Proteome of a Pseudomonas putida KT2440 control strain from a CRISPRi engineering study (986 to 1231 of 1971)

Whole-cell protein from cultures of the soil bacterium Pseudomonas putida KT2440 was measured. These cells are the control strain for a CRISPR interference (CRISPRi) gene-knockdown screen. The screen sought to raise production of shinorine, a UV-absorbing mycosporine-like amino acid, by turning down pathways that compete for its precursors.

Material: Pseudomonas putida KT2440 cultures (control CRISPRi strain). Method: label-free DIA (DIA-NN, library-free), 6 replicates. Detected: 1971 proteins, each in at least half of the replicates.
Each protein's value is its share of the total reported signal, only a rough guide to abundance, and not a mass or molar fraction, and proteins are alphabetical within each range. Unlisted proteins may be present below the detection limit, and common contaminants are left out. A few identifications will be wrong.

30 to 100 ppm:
acsA2 (Acetyl-coenzyme A synthetase 2) [Q88DW6]; adhB (Alcohol dehydrogenase cytochrome c subunit) [Q88GU4]; aldA (Aldehyde dehydrogenase) [Q88K06]; algB (Alginate biosynthesis transcriptional regulatory protein AlgB) [Q88RJ6]; amtB (Ammonium transporter) [Q88CE8]; apaH (Bis(5'-nucleosyl)-tetraphosphatase, symmetrical) [Q88QT8]; apt (Adenine phosphoribosyltransferase) [Q88F33]; astA-II (Arginine N-succinyltransferase, subunit alpha) [Q88EI2]; betB (Betaine aldehyde dehydrogenase) [Q88CW7]; bglX (Periplasmic beta-glucosidase) [Q88N13]; bioA (Adenosylmethionine-8-amino-7-oxononanoate aminotransferase) [Q88D44]; bkdA2 [Q88EQ1].
braC [Q88NR4]; braG [Q88NR8]; catB (Muconate cycloisomerase 1) [Q88GK6]; cbpM (Chaperone modulatory protein CbpM) [Q88DH8]; cc (Cytochrome c4) [Q88RK3]; ccmE (Cytochrome c-type biogenesis protein CcmE) [Q88EX9]; cmk (Cytidylate kinase) [Q88M04]; csdA (Probable cysteine desulfurase) [Q9Z408]; curA (NADPH-dependent curcumin/dihydrocurcumin reductase) [Q88K17]; cysA (Sulfate/thiosulfate import ATP-binding protein CysA) [Q88CL2]; czcR-I (Two component heavy metal response regulator) [Q88RV0]; czrSA (Sensor protein) [Q88RU9].
dadA2 (D-amino acid dehydrogenase 2) [Q88CB1]; dedD (Cell division protein) [Q88LD7]; dnaB (Replicative DNA helicase) [Q88DF2]; dnaX (DNA polymerase III subunit gamma/tau) [Q88F30]; dppA-III (Dipeptide ABC transporter-periplasmic binding protein) [Q88PG5]; dppB (Dipeptide ABC transporter-putative membrane subunit) [Q88PG9]; dsbE [Q88EY1]; dxr (1-deoxy-D-xylulose 5-phosphate reductoisomerase) [Q88MH4]; eco (Ecotin) [Q88IC7]; eutC (Ethanolamine ammonia-lyase small subunit) [Q88QF2]; fabD (Malonyl CoA-acyl carrier protein transacylase) [Q88LL7]; fadBA (3-hydroxyacyl-CoA dehydrogenase type-2) [Q88KS5].
fadD-II (Long-chain-fatty-acid--CoA ligase) [Q88EB6]; fdoI (Formate dehydrogenase-O, gamma subunit) [Q88QK0]; fkpB (Peptidyl-prolyl cis-trans isomerase) [Q88Q90]; fruK (Phosphofructokinase) [Q88PQ4]; gabD-II (Succinate-semialdehyde dehydrogenase (NADP+)) [Q88EN2]; gad [Q88F18]; gcvH2 (Glycine cleavage system H protein 2) [Q88CI8]; gcvP1 (Glycine dehydrogenase (decarboxylating) 1) [Q88P65]; gcvT (Aminomethyltransferase) [Q88CI7]; glpE (Thiosulfate sulfurtransferase GlpE) [Q88QT9]; gltJ (Glutamate / aspartate ABC transporter-permease subunit) [Q88NY3]; gltL (Glutamate / aspartate ABC transporter-ATP binding subunit) [Q88NY5].
glyA1/glyA2 (Serine hydroxymethyltransferase 1) [Q88R12]; gmhA (Phosphoheptose isomerase) [Q88N89]; gmk (Guanylate kinase) [Q88C87]; greA (Transcription elongation factor GreA) [Q88DU7]; gshA (Glutamate--cysteine ligase) [Q88R90]; gstB (Glutathione S-transferase reducing arsenate to arsenite) [Q88LN5]; gtsC (Mannose/glucose ABC transporter, permease protein) [Q88P36]; had ((S)-2-haloacid dehalogenase) [Q88CF0]; hda (Regulator of DnaA that prevents premature reinitiation of DNA replication) [Q88MA6]; hemC (Porphobilinogen deaminase) [Q88RE5]; hemF (Oxygen-dependent coproporphyrinogen-III oxidase) [Q88RQ6]; hflD (High frequency lysogenization protein HflD homolog) [Q88FR8].
hinT (Aminoacyl-adenylate hydrolase/purine nucleoside phosphoramidase) [Q88QR0]; hisF (Imidazole glycerol phosphate synthase subunit HisF) [Q88R41]; hisP (Histidine lysine / arginine / ornithine ABC transporter-ATP binding subunit) [Q88EI0]; hmgC (Maleylacetoacetate isomerase) [Q88E49]; hprA (Glycerate dehydrogenase) [Q88PT6]; hsdR (Type I restriction enzyme EcoAI R protein) [Q88DS9]; htpX (Protease HtpX) [Q88LQ8]; hutU (Urocanate hydratase) [Q88CZ6]; iscU (Iron-sulfur cluster assembly scaffold protein IscU) [Q88PK7]; kdtA [Q88D99]; ldh (Leucine dehydrogenase) [Q88E51]; livF-II (High-affinity branched-chain amino acid transport ATP-binding protein) [Q88DG2].
lolC (LolC) [Q88KY5]; lpdV (Dihydrolipoyl dehydrogenase) [Q88EP9]; lrp (Leucine-responsive regulatory protein) [Q88CB0]; ltaE (L-threonine aldolase) [Q88R13]; maf-2 (7-methyl-GTP pyrophosphatase) [Q88LM1]; mccB (Methylcrotonyl-CoA carboxylase biotin-containing subunit beta) [Q88FM4]; mdh (Probable malate dehydrogenase) [Q88Q44]; mgtE (Magnesium transporter MgtE) [Q88EJ1]; miaA (tRNA dimethylallyltransferase) [Q88DD2]; mlaE (Intermembrane phospholipid transport system permease protein MlaE) [Q88P93]; mnmA (tRNA-specific 2-thiouridylase MnmA) [Q88FR9]; mnmG (tRNA uridine 5-carboxymethylaminomethyl modification enzyme MnmG) [Q88RW8].
mrcB (Penicillin-binding protein 1B) [Q88DY5]; mreC (Cell shape-determining protein MreC) [Q88PB6]; msrA (Peptide methionine sulfoxide reductase MsrA) [Q88QZ8]; nnrD (ADP-dependent (S)-NAD(P)H-hydrate dehydratase) [Q88DC8]; opgH (Glucans biosynthesis glucosyltransferase H) [Q88D04]; pcaD (3-oxoadipate enol-lactonase 2) [Q88N36]; pdxH (Pyridoxine/pyridoxamine 5'-phosphate oxidase) [Q88NS5]; phoB (Phosphate regulon transcriptional regulatory protein PhoB) [Q88C63]; pitB (Phosphate transporter) [Q88N43]; plpB (NLPA lipoprotein) [Q88CL5]; ppnP (Pyrimidine/purine nucleoside phosphorylase) [Q88F51]; PP_0019 (Uncharacterized protein) [Q88RW0].
PP_0063 (Lipid A biosynthesis lauroyl acyltransferase) [Q88RR6]; PP_0122 (DUF2782 domain-containing protein) [Q88RK7]; PP_0139 (Lipoprotein) [Q88RJ0]; PP_0140 (Mce/MlaD domain-containing protein) [Q88RI9]; PP_0203 (Dipeptidase) [Q88RC9]; PP_0335 (Glutathione S-transferase family protein) [Q88QZ9]; PP_0500 (dTDP-4-dehydrorhamnose reductase) [Q88QJ2]; PP_0509 (Uncharacterized protein) [Q88QI3]; PP_0512 (Lipoprotein) [Q88QI1]; PP_0574 (DNA-binding response regulator, LuxR family) [Q88QC0]; PP_0599 (Paraquat-inducible protein B) [Q88Q96]; PP_0725 (Conserved hypothetical TPR repeat protein) [Q88PX3].
PP_0768 (Response regulator/TPR domain protein) [Q88PT0]; PP_0855 (Ancillary SecYEG translocon subunit) [Q88PJ5]; PP_0859 (Omega-amidase YafV) [Q88PJ1]; PP_0971 (SnoaL-like domain-containing protein) [Q88P82]; PP_0982 (Lipopolysaccharide export system permease protein LptF) [Q88P71]; PP_0998 (DUF5064 domain-containing protein) [Q88P55]; PP_1104 (AotO-related protein) [Q88NV0]; PP_1122 (OmpA family protein) [Q88NT2]; PP_1201 (Bacterial virulence domain-containing protein) [Q88NK6]; PP_1202 (Phosphatidylglycerol lysyltransferase) [Q88NK5]; PP_1232 (Putative beta-barrel assembly-enhancing protease) [Q88NH7]; PP_1262 (LysR family transcriptional regulator) [Q88NF0].
PP_1272 (Multidrug efflux MFS membrane fusion protein) [Q88NE0]; PP_1353 (Small-conductance mechanosensitive channel) [Q88N63]; PP_1475 (CAIB/BAIF family protein) [Q88MU3]; PP_1510 (Carboxyvinyl-carboxyphosphonate phosphorylmutase) [Q88MR0]; PP_1526 (Beta-monoglucosyldiacylglycerol synthase) [Q88MP4]; PP_1646 (Thioredoxin) [Q88MC7]; PP_1658 (Nucleoprotein/polynucleotide-associated enzyme) [Q88MB6]; PP_1695 (histidine kinase) [Q88M79]; PP_1738 (Serine/threonine protein kinase) [Q88M37]; PP_1779 (Lipopolysaccharide ABC export system, ATP-binding protein) [Q88LZ7]; PP_1794 (DUF4214 domain-containing protein) [Q88LY2]; PP_1898 (MotA/TolQ/ExbB proton channel family protein) [Q88LN1].
PP_1964 (dGMP, dTMP, dhydroxyCMP kinase) [Q88LG8]; PP_1983 (PAS/PAC/GAF sensor-containing diguanylate cyclase/phosphodiesterase) [Q88LF0]; PP_2002 (Enzyme) [Q88LD3]; PP_2007 (p-47-related protein) [Q88LC8]; PP_2093 (NasT) [Q88L42]; PP_2129 (MOSC domain-containing protein) [Q88L08]; PP_2223 (Uncharacterized protein) [Q88KR7]; PP_2240 (ABC efflux transporter, permease/ATP-binding protein) [Q88KQ0]; PP_2306 (Lipoprotein) [Q88KI4]; PP_2364 (Peptidase M14 domain-containing protein) [Q88KC6]; PP_2424 (RNA 2',3'-cyclic phosphodiesterase) [Q88K67]; PP_2449 (SPOR domain-containing protein) [Q88K43].
PP_2827 (Alcohol dehydrogenase, zinc-containing) [Q88J22]; PP_2891 (Acetyltransferase, GNAT family) [Q88IV8]; PP_2932 (Amidase family protein) [Q88IR7]; PP_3106 (Uncharacterized protein) [Q88I93]; PP_3108 (Rhs-related protein) [Q88I91]; PP_3157 (Histidinol-phosphatase) [Q88I44]; PP_3248 (Dyp-type peroxidase family protein) [Q88HV5]; PP_3359 (Hydroxycinnamic acid degradation regulator) [Q88HJ7]; PP_3404 (AB hydrolase-1 domain-containing protein) [Q88HF5]; PP_3414 (Methyl-accepting chemotaxis transducer/sensory box protein) [Q88HE6]; PP_3441 (Uncharacterized protein) [Q88HB9]; PP_3691 (DNA helicase-related protein) [Q88GN0].
PP_3705 (Uncharacterized protein) [Q88GL6]; PP_3706 (ATP-grasp fold RimK-type domain-containing protein) [Q88GL5]; PP_3777 (Methyltransferase domain-containing protein) [Q88GE7]; PP_3787 (Beta-ketoacyl-[acyl-carrier-protein] synthase III N-terminal domain-containing protein) [Q88GD7]; PP_3822 (Cytochrome c family protein) [Q88GA3]; PP_3823 (Cytochrome c-type protein) [Q88GA2]; PP_3825 (DUF1883 domain-containing protein) [Q88GA0]; PP_3909 (Uncharacterized protein) [Q88G17]; PP_4030 (Enoyl-CoA hydratase/isomerase family protein) [Q88FQ7]; PP_4198 (OmpA family protein) [Q88FA0]; PP_4277 (Transcriptional regulator, GntR family) [Q88F22]; PP_4315 (Enzyme) [Q88EY5].
PP_4319 (Lipoprotein) [Q88EY2]; PP_4363 (Sensor histidine kinase/response regulator) [Q88EU0]; PP_4460 (Transcriptional regulator, LysR family) [Q88EK2]; PP_4463 (Carbon-nitrogen hydrolase family protein) [Q88EJ9]; PP_4464 (Transcriptional regulator, LysR family) [Q88EJ8]; PP_4470 (Transcriptional regulator (Arc domain-containing)) [Q88EJ2]; PP_4539 (Transcriptional regulator, LysR family) [Q88EC7]; PP_4583 (Peptidase) [Q88E83]; PP_4588 (Oxidoreductase (Nitroreductase family)) [Q88E78]; PP_4616 (YebG family protein) [Q88E52]; PP_4633 (SMc04008-like domain-containing protein) [Q88E35]; PP_4692 (Aminotransferase) [Q88DX6].
PP_4720 (RNA binding protein) [Q88DU9]; PP_4770 (DUF2076 domain-containing protein) [Q88DQ3]; PP_4819 (Zinc finger/thioredoxin putative domain-containing protein) [Q88DK6]; PP_4836 (Copper chaperone PCu(A)C) [Q88DI9]; PP_4856 (ferroxidase) [Q88DG9]; PP_4867 (Branched-chain amino acid ABC transporter, periplasmic amino acid-binding protein (BraC-like)) [Q88DF8]; PP_4870 (Azurin) [Q88DF5]; PP_4906 (HDOD domain-containing protein) [Q88DC1]; PP_4923 (Outer membrane efflux protein) [Q88DA4]; PP_4938 (Glycosyl transferase) [Q88D89]; PP_4943 (Glycosyl transferase) [Q88D84]; PP_4950 (Metalloprotease TldD/E C-terminal domain-containing protein) [Q88D77].
PP_5154 (D-2-hydroxyglutarate dehydrogenase) [Q88CM6]; PP_5173 (RND efflux transporter) [Q88CK7]; PP_5229 (DUF484 family protein) [Q88CF2]; PP_5273 (Oxidoreductase) [Q88CA8]; PP_5279 ((S)-ureidoglycine aminohydrolase cupin domain-containing protein) [Q88CA2]; PP_5304 (Lipoprotein) [Q88C79]; prmA (Ribosomal protein L11 methyltransferase) [Q88DK7]; pta (Phosphate acetyltransferase) [Q88PS4]; pth (Peptidyl-tRNA hydrolase) [Q88PX8]; puuE (Allantoinase) [Q88F13]; pydP (PydP transporter, NCS1 nucleoside transporter family) [Q88FQ2]; quiP (Acyl-homoserine lactone acylase QuiP) [Q88NU6].
rhdA (Sulfurtransferase) [Q88DC0]; ribA (GTP cyclohydrolase-2) [Q88QH1]; rimM (Ribosome maturation factor RimM) [Q88MV5]; rlmG (Ribosomal RNA large subunit methyltransferase G) [Q88E20]; rlmJ (Ribosomal RNA large subunit methyltransferase J) [Q88D82]; rmd (Oxidoreductase Rmd) [Q88LX7]; rnd (Ribonuclease D) [Q88E75]; rph (Ribonuclease PH) [Q88C89]; rsgA (Small ribosomal subunit biogenesis GTPase RsgA) [Q88DC4]; sbcB (Exodeoxyribonuclease I) [Q88N51]; sbcC (Nuclease SbcCD subunit C) [Q88LB1]; scpC (Propionyl-CoA:succinate CoA transferase) [Q88RH5].
selA (L-seryl-tRNA(Sec) selenium transferase) [Q88QJ8]; selD (Selenide, water dikinase) [P59392]; sohB (Inner membrane peptidase) [Q88G04]; surA (Chaperone SurA) [Q88QT4]; surE (5'-nucleotidase SurE) [Q88MF1]; syrB (Syringomycin biosynthesis enzyme 2) [Q88GE1]; tatD (Mg-dependent cytoplasmic DNase / RNase) [Q88KH9]; tdcG-II (L-serine dehydratase) [Q88P66]; thiC (Phosphomethylpyrimidine synthase) [Q88DA5]; thiI (tRNA sulfurtransferase) [Q88CY4]; tolR (Tol-Pal system protein TolR) [Q88NI7]; treSB (Maltokinase) [Q88FN0].
trmB (tRNA (guanine-N(7)-)-methyltransferase) [Q88CS7]; trmJ (tRNA (cytidine/uridine-2'-O-)-methyltransferase TrmJ) [Q88PL1]; trpG [Q88QR8]; trxC (Thioredoxin 2) [Q88CW1]; tsaC (Threonylcarbamoyl-AMP synthase) [Q88RQ9]; tsaD (tRNA N6-adenosine threonylcarbamoyltransferase) [Q88QU6]; ureA (Urease subunit gamma) [Q88J06]; ureE (Urease accessory protein UreE) [Q88J03]; urtA (Urea ABC transporter, periplasmic protein) [Q88DI4]; uvrB (UvrABC system protein B) [Q88LF9]; waaF (lipopolysaccharide heptosyltransferase II) [Q88QZ3]; wbpY (Glycosyl transferase WbpY) [Q88LX6].
wrbA [Q88MC9]; xanA [Q88LZ9]; yadG (ABC transporter-ATP binding subunit) [Q88LN4]; ycgM (Isomerase/hydrolase) [Q88CM7]; yrpB (Nitronate monooxygenase) [Q88G98]; zwfB (Glucose-6-phosphate 1-dehydrogenase) [Q88FP7].